**SPS1 (Sucrose-phosphate synthase 1), Arabidopsis thaliana [Q94BT0]**

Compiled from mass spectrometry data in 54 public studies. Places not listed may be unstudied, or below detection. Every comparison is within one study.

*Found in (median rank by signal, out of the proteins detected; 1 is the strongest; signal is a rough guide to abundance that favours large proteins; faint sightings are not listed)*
cell suspension culture | no. 440 of 4800 (1 study)
seed | no. 820 of 7800 (1 study)
leaf epidermis (Arabidopsis thaliana with Fusarium graminearum) | no. 570 of 3600 (1 study)
leaf epidermis | no. 610 of 3700 (1 study)
root | no. 1000 of 5700 (6 studies, 760 to 1700)
shoot | no. 1100 of 4400 (5 studies, 550 to 1900)
leaf | no. 930 of 2900 (10 studies, middle half 860 to 1400)
seedling | no. 1300 of 4300 (15 studies, middle half 1000 to 1500)
whole plant | no. 1300 of 4600 (5 studies, 890 to 3200)
rosette | no. 1300 of 3800 (3 studies, 980 to 1400)
cultured cells | no. 1300 of 3500 (3 studies, 160 to 3400)
dry seed | no. 1200 of 2800 (1 study)
seedling (Arabidopsis thaliana with Actinacidiphila cocklensis) | no. 1400 of 2400 (1 study)
seedling (Arabidopsis thaliana with Actinacidiphila bryophytorum) | no. 1400 of 2400 (1 study)

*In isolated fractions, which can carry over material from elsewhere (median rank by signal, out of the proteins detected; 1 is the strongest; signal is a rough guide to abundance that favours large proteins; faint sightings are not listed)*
cell suspension culture, soluble fraction | no. 600 of 6000 (1 study)
leaf, membranes | no. 360 of 2000 (2 studies, 34 to 680)
cotyledon, soluble fraction | no. 390 of 1800 (1 study)
chloroplasts | no. 1000 of 3700 (1 study)
seed, polysomes | no. 1400 of 5300 (1 study)
seed, monosomes | no. 1600 of 6300 (1 study)

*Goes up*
Arabidopsis thaliana cell suspension cultures; light-grown vs dark-grown: 2x (n=4)
Arabidopsis thaliana Col-0 plants; nitrogen starvation vs control with nitrogen: 1.8x (n=4)
Arabidopsis thaliana plants; nitrogen starvation vs control with nitrogen, in atg5 knockout: 2.2x (n=4)
Arabidopsis thaliana plants; nitrogen starvation vs control with nitrogen, in atg7 knockout: 2.4x (n=4)
Arabidopsis thaliana plants; nitrogen starvation vs control with nitrogen, in atg8 nine-gene mutant: 2.5x (n=4)

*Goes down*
Arabidopsis thaliana suspension cell cultures; phosphate vs phosphate-starved: 2.3x (n=4)
Arabidopsis thaliana suspension cell cultures; phosphite vs phosphate-starved: 1.8x (n=4)
rosette leaves of hydroponically grown Arabidopsis thaliana Col-0 plants; simultaneous copper and iron deficiency vs control: 2.3x (n=4)
seeds of Arabidopsis thaliana accession Cvi-0 vs seeds of Arabidopsis thaliana accession Col-0; Cvi-0 vs Col-0, imbibed seeds, monosomal fraction: 2.7x (n=3)
whole seedlings of Arabidopsis thaliana Col-0 grown 3 days in the dark; 48 h white light vs 0 h (etiolated): 1.6x (n=3)
whole seedlings of Arabidopsis thaliana Col-0 grown 3 days in the dark; 72 h white light vs 0 h (etiolated): 4.5x (n=3)
whole seedlings of Arabidopsis thaliana Col-0 grown 3 days in the dark; 96 h white light vs 0 h (etiolated): 2.8x (n=3)
whole Arabidopsis thaliana plants; var1-1 mutant vs wild type, at 22 °C: 4.5x (n=3)
whole Arabidopsis thaliana plants; var1-1 mutant vs wild type, under cold stress at 12 °C: 5.4x (n=3)

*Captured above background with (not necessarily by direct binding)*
anti-GFP pull-downs from leaves of adult Arabidopsis thaliana plants inoculated with Pseudomonas syringae pv. tomato DC3000 hrcC-; YFP-RH3 pull-down vs untransformed control, Pst DC3000 hrcC- inoculated: 8.1x (n=3)
anti-GFP pull-downs from leaves of adult Arabidopsis thaliana plants inoculated with Pseudomonas syringae pv. tomato DC3000 (HopZ1a); YFP-RH3 pull-down vs untransformed control, Pst DC3000 (HopZ1a) inoculated: 6.6x (n=3)
streptavidin pull-downs from 7-day-old Arabidopsis thaliana seedlings expressing TurboID-Venus-ROP6 vs streptavidin pull-downs from 7-day-old Arabidopsis thaliana seedlings expressing TurboID-YFP; TurboID-ROP6 pull-down vs TurboID-YFP alone, both mock-treated: 22x (n=3)
streptavidin pull-downs from 7-day-old Arabidopsis thaliana seedlings expressing TurboID-Venus-ROP6 vs streptavidin pull-downs from 7-day-old Arabidopsis thaliana seedlings expressing TurboID-YFP; TurboID-ROP6 pull-down vs TurboID-YFP alone, both IAA-treated: 7.9x (n=3)

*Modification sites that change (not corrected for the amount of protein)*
S152 phosphorylation (Q94BT0): Arabidopsis thaliana suspension cell cultures; phosphate vs phosphate-starved: 2.8x lower (n=4)
S155 phosphorylation (Q94BT0): Arabidopsis thaliana suspension cell cultures; phosphate vs phosphate-starved: 3x lower (n=4)
S677 phosphorylation (Q94BT0): Arabidopsis thaliana suspension cell cultures; phosphate vs phosphate-starved: 6.7x lower (n=4)
S677 phosphorylation (Q94BT0): Arabidopsis thaliana suspension cell cultures; phosphite vs phosphate-starved: 3.1x lower (n=3)
S677 phosphorylation (Q94BT0): Arabidopsis thaliana suspension cell cultures; phosphate vs phosphite: 2.4x lower (n=3)
S684 phosphorylation (Q94BT0): Arabidopsis thaliana suspension cell cultures; phosphate vs phosphate-starved: 4x lower (n=4)
S684 phosphorylation (Q94BT0): Arabidopsis thaliana suspension cell cultures; phosphite vs phosphate-starved: 3x lower (n=3)
S688 phosphorylation (Q94BT0): Arabidopsis thaliana suspension cell cultures; phosphate vs phosphate-starved: 6.7x lower (n=4)
S688 phosphorylation (Q94BT0): Arabidopsis thaliana suspension cell cultures; phosphite vs phosphate-starved: 3x lower (n=3)
S688 phosphorylation (Q94BT0): Arabidopsis thaliana suspension cell cultures; phosphate vs phosphite: 2.3x lower (n=3)
S700 phosphorylation (Q94BT0): Arabidopsis thaliana suspension cell cultures; phosphate vs phosphate-starved: 4.7x lower (n=4)
S710 phosphorylation (Q94BT0): Arabidopsis thaliana suspension cell cultures; phosphate vs phosphate-starved: 5.1x lower (n=4)
S722 phosphorylation (Q94BT0): Arabidopsis thaliana suspension cell cultures; phosphate vs phosphate-starved: 3.7x lower (n=4)
S722 phosphorylation (Q94BT0): Arabidopsis thaliana suspension cell cultures; phosphite vs phosphate-starved: 5.5x lower (n=3)
T117 and/or S125 phosphorylation (Q94BT0): Arabidopsis thaliana suspension cell cultures; phosphate vs phosphate-starved: 3.7x lower (n=4)